# hxlA 3-hexulose-6-phosphate synthase in Bacillus subtilis

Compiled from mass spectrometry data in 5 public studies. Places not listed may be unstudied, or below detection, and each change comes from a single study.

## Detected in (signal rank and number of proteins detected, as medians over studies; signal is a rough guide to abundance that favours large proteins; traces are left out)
* pellicle biofilm | rank 690 of 2500 (1 study)
* cultured cells | rank 1100 of 1800 (4 studies, 280 to 1500)

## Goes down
* 20 h vs 8 h of biofilm growth, in pellicle biofilm of Bacillus subtilis NCIB 3610: 2.4× (n=3)